Lysosomal phospholipase A and acyltransferase (Pla2g15), Mus musculus [Q8VEB4]

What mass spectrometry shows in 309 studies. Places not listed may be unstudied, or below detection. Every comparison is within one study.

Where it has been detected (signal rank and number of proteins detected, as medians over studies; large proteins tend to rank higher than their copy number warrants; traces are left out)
- splenic red pulp macrophages | rank 400 of 6400 (1 study)
- cultured microglia | rank 700 of 7000 (1 study)
- podocytes | rank 720 of 7400 (1 study)
- MIN6 cells | rank 790 of 8300 (1 study)
- microglia | rank 710 of 6000 (9 studies, middle half 630 to 1200)
- alveolar macrophages | rank 630 of 4000 (1 study)
- pericytes | rank 790 of 5000 (1 study)
- cerebrospinal fluid | rank 520 of 1900 (4 studies, 490 to 870)
- Hoxb8-derived macrophages | rank 1000 of 5100 (2 studies, 870 to 1200)
- liver-recruited macrophages | rank 980 of 4600 (1 study)
- blastocyst | rank 1000 of 4300 (4 studies, 510 to 1400)
- preosteoclasts | rank 1200 of 5600 (1 study)
- gonadal adipose tissue | rank 1300 of 6400 (1 study)
- peritoneal macrophages | rank 1400 of 6800 (1 study)
- bone marrow-derived macrophages | rank 1100 of 4300 (12 studies, middle half 850 to 1300)
- 3T3-L1 adipocytes | rank 930 of 3000 (1 study)
- cortex | rank 1400 of 6700 (1 study)
- lung fibroblasts | rank 1500 of 7100 (1 study)
- bone marrow-derived dendritic cells (Mus musculus with Murine coronavirus) | rank 980 of 2600 (1 study)
- calvarial osteoblasts | rank 1400 of 4800 (1 study)
- visceral adipose tissue | rank 1900 of 8700 (1 study)
- gonadal white adipocytes | rank 1800 of 7600 (1 study)
- forebrain excitatory neurons | rank 1400 of 4700 (1 study)
- J774A.1 cells | rank 1600 of 5900 (1 study)
- morula | rank 1400 of 4300 (2 studies, 1300 to 1500)
- oocytes and preimplantation embryos | rank 1100 of 2600 (1 study)
- bone marrow | rank 1700 of 6200 (3 studies, 1500 to 2000)
- saliva | rank 1000 of 2200 (1 study)
- reprogrammed hepatocytes | rank 1400 of 3800 (1 study)
- BV-2 cells | rank 1800 of 6100 (4 studies, 1400 to 3900)
- cortical cultures (Mus musculus with Human alphaherpesvirus 1) | rank 1400 of 4100 (1 study)
- kidney glomerulus | rank 2200 of 8800 (1 study)
- granulosa cells | rank 1400 of 3200 (1 study)
- macrophages | rank 1800 of 5500 (2 studies, 660 to 2900)
- fibroblasts | rank 2200 of 7900 (1 study)
- AML cells | rank 1800 of 5600 (1 study)
- cortical cultures | rank 1600 of 4200 (1 study)
- lineage-negative bone marrow cells | rank 1600 of 4000 (1 study)
- bone marrow-derived dendritic cells | rank 1300 of 2900 (2 studies, 720 to 1900)
- hematopoietic progenitor cells | rank 2000 of 6600 (1 study)
- IMG microglial cells | rank 2200 of 7700 (2 studies, 1300 to 3200)
- inhibitory forebrain neurons | rank 1600 of 3800 (1 study)
- lymph node fibroblastic reticular cells | rank 1400 of 2800 (1 study)
- MII oocytes | rank 1900 of 5200 (2 studies, 1800 to 1900)
- subcutaneous adipose tissue | rank 2200 of 6200 (2 studies, 2100 to 2200)
- Hoxb8-derived neutrophils | rank 1700 of 3900 (1 study)
- hepatocytes | rank 2300 of 7100 (2 studies, 2100 to 2600)
- immortalized bone marrow-derived macrophages | rank 2000 of 5100 (3 studies, 790 to 3000)
- subcutaneous white adipose tissue | rank 2200 of 6100 (3 studies, 1500 to 2600)
- spleen | rank 2500 of 7500 (9 studies, middle half 1700 to 2900)
- epididymal white adipose tissue | rank 2300 of 6200 (3 studies, 1800 to 2400)
- oocytes | rank 1800 of 3800 (2 studies)
- bone marrow-derived macrophages (Mus musculus with Mycobacterium avium) | rank 1400 of 2100 (1 study)
- full-grown oocytes | rank 1800 of 3800 (2 studies, 1700 to 2000)
- pancreatic islets | rank 2500 of 7200 (4 studies, 1900 to 3400)
- liver endothelial cells | rank 1900 of 4100 (1 study)
- skin fibroblasts | rank 2200 of 5400 (1 study)
- liver sinusoidal endothelial cells | rank 2400 of 6500 (1 study)
- 8-cell embryo | rank 1900 of 3900 (2 studies, 1700 to 2100)
- embryonic fibroblasts | rank 2500 of 6500 (15 studies, middle half 2000 to 3300)
- midbrain | rank 2200 of 5100 (1 study)
- forearm bone | rank 2500 of 6400 (1 study)
- late 1-cell embryo | rank 2300 of 5200 (2 studies, 2200 to 2400)
- late 2-cell embryo | rank 2300 of 5200 (2 studies, 2300 to 2400)
- liver | rank 2400 of 5300 (59 studies, middle half 2000 to 3000)
- hepatoma cells | rank 3000 of 8600 (1 study)
- adipose tissue | rank 2600 of 6500 (1 study)
- neuroblastoma tumor | rank 3000 of 8200 (2 studies, 2200 to 3800)
- femur | rank 2600 of 6200 (1 study)
- pelvis | rank 2600 of 6100 (1 study)
- Hoxb8 progenitor cells | rank 2300 of 4800 (1 study)
- cortical neurons | rank 2700 of 6500 (4 studies, 1200 to 4100)
- aorta | rank 2300 of 4800 (1 study)
- ovary | rank 2800 of 6900 (2 studies, 2800 to 2900)
- osteoclasts | rank 2000 of 3400 (1 study)
- C2C12 myotubes | rank 2500 of 5400 (2 studies, 2400 to 2600)
- muscle stem cells | rank 2700 of 5900 (2 studies, 800 to 4500)
- colon | rank 3300 of 8800 (3 studies, 2600 to 4400)
- bone marrow neutrophils | rank 2100 of 3400 (1 study)
- forebrain | rank 3000 of 7600 (1 study)
- mini-oocytes | rank 2800 of 6000 (1 study)
- blood myeloid cells | rank 2800 of 6000 (1 study)
- RAW264.7 cells | rank 2600 of 5300 (3 studies, 370 to 3300)
- spinal cord macrophages | rank 3300 of 8400 (1 study)
- tenocytes | rank 2900 of 6200 (1 study)
- GT1-7 cells | rank 2200 of 3700 (1 study)
- cortical GFP-negative cells | rank 2300 of 3900 (2 studies, 2000 to 2700)
- retinal progenitor cells | rank 2600 of 4700 (1 study)
- sperm | rank 2400 of 4200 (1 study)
- CGR8 cells | rank 2900 of 6000 (1 study)
- MEF cells | rank 2700 of 5100 (1 study)
- large intestine | rank 3200 of 7300 (1 study)
- BMA3.1A7 cells | rank 2800 of 5500 (1 study)
- mIMCD3 cells | rank 2800 of 5400 (1 study)
- lung | rank 3100 of 6800 (10 studies, middle half 2200 to 3800)
- blood basophils | rank 2300 of 3700 (1 study)
- nucleus pulposus | rank 2500 of 4300 (1 study)
- embryonic stem cells | rank 3200 of 6800 (9 studies, middle half 2800 to 3700)
- hippocampal CA pyramidal cell layer | rank 2400 of 3800 (1 study)
- brown adipose tissue | rank 3100 of 6000 (5 studies, 2300 to 3700)
- E0771 cells | rank 3100 of 6000 (1 study)
- Ba/F3 cells | rank 2900 of 5300 (2 studies, 2700 to 3200)
- dorsal root ganglion | rank 3800 of 8800 (2 studies, 3700 to 3900)
- hippocampus | rank 3300 of 6700 (11 studies, middle half 2500 to 3800)
- γδT17 cells | rank 3200 of 6100 (1 study)
- N9 microglia | rank 3200 of 6300 (1 study)
- calvaria | rank 2700 of 4600 (1 study)
- astrocytes | rank 3300 of 6400 (2 studies, 3100 to 3400)
- blood progenitor cells | rank 3700 of 8300 (1 study)
- retina | rank 3600 of 7700 (1 study)
- immortalized macrophages | rank 2900 of 4900 (1 study)
- glomeruli | rank 4100 of 9700 (1 study)
- thymus | rank 3700 of 7900 (2 studies, 3400 to 3900)
- CLU177 cells | rank 2700 of 4100 (1 study)
- bone marrow monocytes | rank 2700 of 4200 (1 study)
- nucleus accumbens | rank 3100 of 5400 (1 study)
- mast cells | rank 3600 of 6600 (1 study)
- peritoneal mast cells | rank 3000 of 4700 (1 study)
- thoracic aorta | rank 3900 of 7900 (1 study)
- brain | rank 3600 of 6600 (17 studies, middle half 3100 to 4500)
- peritoneal exudate cells | rank 3100 of 4700 (1 study)
- prefrontal cortex | rank 3600 of 6200 (1 study)
- primary neurons | rank 4400 of 9200 (1 study)
- cortical astrocytes | rank 3700 of 6500 (1 study)
- C2C12 cells | rank 3900 of 7200 (1 study)
- NIH-3T3 cells | rank 3100 of 4600 (2 studies, 2800 to 3400)
- brain endothelial cells | rank 3700 of 6400 (2 studies, 3200 to 4200)
- spinal cord stem cell cultures | rank 4100 of 7700 (1 study)
- striatum | rank 3800 of 6500 (2 studies, 2100 to 5400)
- cardiomyocytes | rank 3500 of 5500 (1 study)
- gastruloids | rank 3400 of 5000 (1 study)
- cerebral cortex | rank 4000 of 7000 (5 studies, 1900 to 5100)
- testis | rank 4500 of 8900 (2 studies, 4200 to 4700)
- T cells | rank 3900 of 6800 (2 studies, 3600 to 4300)
- hypothalamus | rank 3900 of 6700 (4 studies, 3100 to 4000)
- heart | rank 3600 of 5500 (2 studies, 2800 to 4400)
- sciatic nerve | rank 4100 of 7100 (2 studies, 3700 to 4400)
- pancreatic cancer cells | rank 4100 of 7100 (1 study)
- thalamus | rank 4700 of 8800 (1 study)
- lung adenocarcinoma cells | rank 3700 of 5500 (1 study)
- cytotoxic T cells | rank 4100 of 6800 (2 studies, 4100 to 4200)
- AML12 cells | rank 3800 of 5800 (2 studies, 2800 to 4900)
- stomach | rank 4500 of 7700 (3 studies, 3900 to 5000)
- kidney tubules | rank 4200 of 6600 (1 study)
- Neuro-2a cells | rank 4400 of 7200 (2 studies)
- LM3 cells | rank 4000 of 5800 (1 study)
- embryo head | rank 4700 of 7400 (1 study)
- kidney | rank 5100 of 8100 (4 studies, 3600 to 6300)
- B cells | rank 5100 of 7500 (1 study)
- Hepa 1-6 cells | rank 5400 of 7800 (1 study)

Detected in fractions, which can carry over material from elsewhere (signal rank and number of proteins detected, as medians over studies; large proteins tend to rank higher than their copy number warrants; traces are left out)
- 8661 pancreatic cancer cells, culture medium | rank 440 of 2600 (1 study)
- 9091 pancreatic cancer cells, culture medium | rank 630 of 2700 (1 study)
- bone marrow, membranes | rank 1300 of 8500 (1 study)
- bone marrow neutrophils, neutrophil extracellular traps | rank 1200 of 4600 (1 study)
- small intestinal epithelial cells, cytosol | rank 1500 of 4900 (1 study)
- gonadal white adipocytes, culture medium | rank 1800 of 6900 (1 study)
- bone marrow, cytoplasm | rank 2300 of 8000 (1 study)

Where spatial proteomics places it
- lysosome | E14TG2a cells

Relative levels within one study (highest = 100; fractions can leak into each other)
- lung 100, spleen 22
- blastocyst 100, morula 85, MII oocytes 58, 4-cell embryo 47, down to late 2-cell embryo 42
- cultured microglia 100, microglia 43, BV-2 cells 25
- cerebral cortex 100, hippocampus 70, cerebellum 30
- liver 100, brain 51, kidney 38
- gonadal adipose tissue 100, subcutaneous white adipose tissue 91, spleen 87, bone marrow 61, down to kidney 14
- fractions of 4T1 cells: motile vesicles 100, blebbisomes 23, 2800 g pellet 12, large extracellular vesicles 6, down to small extracellular vesicles 3

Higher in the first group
- Myc knockout vs control, in splenic follicular B cells from mice, sorted and activated in culture with anti-IgM and IL-4 for 24 h: 1.9-fold (n=3)
- quizartinib (24 h) vs untreated, in mouse Ba/F3 cells expressing FLT3-ITD with the insertion in the tyrosine kinase domain: 2-fold (n=4)
- blastocyst vs full-grown oocyte, in blastocysts from C57BL/6J female x PWK/PhJ male mice, cultured in vitro from 8-cell embryos vs full-grown oocytes of C57BL/6J female mice: 4.7-fold (n=2)
- Compound 27 Elovl1 inhibitor (5 days) vs vehicle, in cytoplasmic fraction of bone marrow cells from INR leukemic mice co-cultured with bone marrow endothelial cells: 1.5-fold (n=3)
- Zbed6 knockout vs wild type, in C2C12 mouse myoblast cells: 1.8-fold
- CD3/CD28 activation for 48 h vs non-stimulated, empty vector, in primary CD4+ T cells from mice transduced with an empty vector: 1.6-fold (n=4)
- pexidartinib (PLX3397) microglia depletion vs untreated control, in cerebrospinal fluid of 3-month-old C57BL/6J mice: 1.7-fold (n=9)
- lysolecithin lesion at 7 dpi vs no injection, in corpus callosum of mice: 1.6-fold (n=4)
- lysolecithin lesion at 14 dpi vs no injection, in corpus callosum of mice: 1.7-fold (n=5)
- CYLD-deficient vs wild-type, day 3 of reprogramming, in mouse embryonic fibroblasts and early iPSC colonies during reprogramming with Yamanaka factors: 1.5-fold (n=3)
- Dmxl1 and Dmxl2 double knockout vs control sgRNA, in conditioned Opti-MEM medium (secretome) of doxycycline-induced Cas9 mouse embryonic fibroblasts: quantified only in Dmxl1/2 DKO (n=5)
- 4 weeks high-fat diet then 4 weeks chow vs 8 weeks regular chow, in epididymal visceral white adipose tissue of mice: 4.3-fold (n=5)
- medium from Atg7 knockout adipocytes vs medium from wild type adipocytes, both on high-fat diet, in medium conditioned for 24 h by gonadal white adipose tissue adipocytes from high-fat-diet-fed mice: 2.9-fold (n=4)
- day 4 neutrophils vs day 0 progenitors, control cells, in neutrophils differentiated from mouse Hoxb8 cells for 4 days vs mouse Hoxb8 cell-derived progenitors, before differentiation: 1.7-fold (n=3)
- bleomycin-induced fibrosis at day 28 vs healthy day 0, in lung tissue of mice: 1.8-fold (n=4)
- morula vs 8-cell embryo, in mouse oocytes and preimplantation embryos: 1.7-fold (n=3)
- postnatal day 15 vs day 10, in oocytes isolated from mouse ovaries: quantified only in P15 (n=6)
- spared nerve injury vs sham surgery, 14 days after, in sciatic nerve of 4-week-old male mice: 1.6-fold (n=6)
- 4 weeks vs 1 week of age, in spleen of C57BL/6J mice: 2.3-fold (n=10)
- smooth muscle-specific LRP1 knockout vs wild type, in superior mesenteric artery of 14-week-old mice: 2.4-fold (n=4)

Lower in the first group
- GATA-2 -77 enhancer mutant vs wild type, in FACS-sorted blood progenitor cells from mice: 1.8-fold (n=3)
- LPS (10 ng/ml, 24 h) vs untreated, in bone marrow-derived macrophages differentiated in vitro with M-CSF from C57BL/6J mice: 1.9-fold (n=4)
- CD3/CD28 stimulation for 48 h vs not stimulated, Foxk1 knockout, in CD8+ T cells from wild-type mice: 2.2-fold (n=4)
- wild-type C. rodentium-attached cells (6 dpi) vs uninfected, in EpCAM+ colonic epithelial cells sorted from distal colon of C57BL/6 mice: 2.4-fold (n=3)
- CRM12 C. rodentium-attached cells (6 dpi) vs uninfected, in EpCAM+ colonic epithelial cells sorted from distal colon of C57BL/6 mice: 1.7-fold (n=3)
- Lonp1 siRNA knockdown (48 h) vs non-targeting siRNA, in immortalized mouse embryonic fibroblasts: quantified only in control (n=3)
- Clpp knockout plus Lonp1 knockdown vs control, in immortalized mouse embryonic fibroblasts: quantified only in control (n=3)
- 24 h of epiblast-like cell induction vs untreated, in mouse embryonic stem cells (E14TG2a) differentiated towards epiblast-like cells: 2-fold (n=4)
- 48 h of epiblast-like cell induction vs untreated, in mouse embryonic stem cells (E14TG2a) differentiated towards epiblast-like cells: 2.9-fold (n=4)
- 72 h of epiblast-like cell induction vs untreated, in mouse embryonic stem cells (E14TG2a) differentiated towards epiblast-like cells: 2.3-fold (n=4)
- serum/LIF steady state vs 2iL ground state, in mouse E14Tg2a embryonic stem cells: 2.2-fold (n=3)
- 48 h vs 0 h, in mouse embryonic stem cell-derived gastruloids: 1.9-fold (n=3)
- LPS (24 h) vs untreated, in wild type cells, in immortalized adult-derived mouse microglial (IMG) cells: 1.5-fold (n=3)
- LPS (24 h) vs untreated, in Kdm5b knockout cells, in immortalized adult-derived mouse microglial (IMG) cells: 1.9-fold (n=3)
- Kdm5b knockout pool vs wild type, both with LPS for 24 h, in immortalized adult-derived mouse microglial (IMG) cells: 1.7-fold (n=3)
- Pam3CSK4 priming then transfected Kdo2-lipid A vs untreated, in immortalized bone-marrow-derived macrophages from mice: 1.9-fold (n=3)
- Pam3CSK4 priming then transfected lipid IVa vs untreated, in immortalized bone-marrow-derived macrophages from mice: 2-fold (n=3)
- LPS (6 h) vs untreated, in immortalized mouse macrophages (wild type): 2-fold (n=3)
- LPS (24 h) vs untreated, in immortalized mouse macrophages (wild type): 5.3-fold (n=3)
- LPS (6 h) vs untreated, in MARCKS knockout cells, in immortalized mouse macrophages with CRISPR MARCKS knockout: 2-fold (n=3)
- LPS (24 h) vs untreated, in MARCKS knockout cells, in immortalized mouse macrophages with CRISPR MARCKS knockout: 4.9-fold (n=3)
- wild-type Citrobacter rodentium infection vs uninfected, in intestinal epithelial cells isolated from the colon of mice: 1.7-fold (n=2)
- CGI-58 ASO vs control ASO, both on CDAHFD, in liver of mice fed a choline-deficient, L-amino acid-defined, high-fat diet: 1.6-fold (n=6)
- HPRT1 DsiRNA lipid nanoparticles vs no lipid nanoparticles, LDLR knockout, in liver of mice: 1.6-fold (n=3)
- high-fat diet vs chow diet, both vehicle-treated, in liver tissue of adult male C57BL/6N mice on a high-fat diet vs liver tissue of adult male C57BL/6N mice on a chow diet: 1.7-fold (n=3)
- hepatocyte Tsc1 knockout vs wild type, in livers of adult female mice after 24 h fasting: 1.5-fold (n=4)
- hepatocyte Tsc1 knockout with RagA GTP vs wild type, in livers of adult female mice after 24 h fasting: 1.3-fold (n=4)
- advanced NASH (fibrotic) vs normal, in liver of mice: 2.2-fold (n=8)
- hepatocyte-specific Atg7 knockout vs control, in cytoplasmic fraction of livers from 3-month-old C57BL/6 mice: 2.6-fold
- hepatocyte Atg7 knockout with p62 T352A vs control, in cytoplasmic fraction of livers from 3-month-old C57BL/6 mice: 2.4-fold
- high-fat diet vs normal chow diet, in liver of mice: 1.5-fold (n=8)
- Neisseria OMVs (50 µg/mL, 24 h) vs PBS, in mouse macrophages in culture: 1.6-fold (n=3)
- 4F mini-oocytes (day 21) vs in vivo fully grown oocytes, in oocyte-like cells (mini-oocytes) induced in culture from mouse embryonic stem cells vs fully grown oocytes collected from ovaries of mice: 1.6-fold (n=3)
- 8F mini-oocytes (day 21) vs in vivo fully grown oocytes, in oocyte-like cells (mini-oocytes) induced in culture from mouse embryonic stem cells vs fully grown oocytes collected from ovaries of mice: 2.5-fold (n=3)
- IFN-γ and LPS (24 h) vs untreated, in mouse RAW264.7 macrophage cell line: 2.5-fold (n=3, technical repeats)
- zygotene vs leptotene spermatocytes, in sorted male germ cells from mouse testis: 2.2-fold (n=3)

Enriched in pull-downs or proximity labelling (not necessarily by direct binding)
- LysoTag lysosome IP vs mock IP, wild-type VPS35, in anti-HA pull-downs from immortalized mouse embryonic fibroblasts: 34-fold (n=6)
- LysoTag lysosome IP vs mock IP, VPS35 D620N, in anti-HA pull-downs from immortalized mouse embryonic fibroblasts: 49-fold (n=6)
- LysoTag lysosome IP vs mock IP, in anti-HA pull-downs from homozygous VPS35 D620N knock-in mouse embryonic fibroblasts: 15-fold (n=6)
- TMEM192-3xHA Lyso-IP vs TMEM192-2xFlag control IP, in lysosomal immunoprecipitates from doxycycline-inducible Cas9 mouse embryonic fibroblasts expressing TMEM192 tags: 4-fold (n=4)
- HRP-coated E. coli phagosome labeling vs unlabeled E. coli control, in phagosome lumen proximity-labeling pull-downs from immortalized mouse bone marrow-derived macrophages: quantified only in HRP E. coli (n=3)
- LysoTag (L+) lysosome IP vs control (L-) IP, in lysosome immunoprecipitates from liver of adult mice: 190-fold (n=3)
- TMEM192-3xHA anti-HA LysoIP vs untagged background, cells without human APOE, in anti-HA lysosome immunoprecipitates from mouse Neuro-2a neuroblastoma cells: 14-fold (n=3)
- TMEM192-3xHA anti-HA LysoIP vs untagged background, cells expressing human APOE3, in anti-HA lysosome immunoprecipitates from mouse Neuro-2a neuroblastoma cells: 15-fold (n=3)
- TMEM192-3xHA anti-HA LysoIP vs untagged background, cells expressing human APOE4, in anti-HA lysosome immunoprecipitates from mouse Neuro-2a neuroblastoma cells: 11-fold (n=3)

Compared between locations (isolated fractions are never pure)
- MoVes vs small EVs, in extracellular vesicles from mouse 4T1 breast cancer cells: 37-fold higher (n=3)
- MoVes vs large EVs, in extracellular vesicles from mouse 4T1 breast cancer cells: 13-fold higher (n=3)
- dorsal spinal cord vs dorsal root ganglia, in Mus musculus: 1.9-fold lower (n=6)
- liver vs brain, in Mus musculus: 2-fold higher (n=2)
- lung vs kidney, in Mus musculus: quantified only in lung (n=3)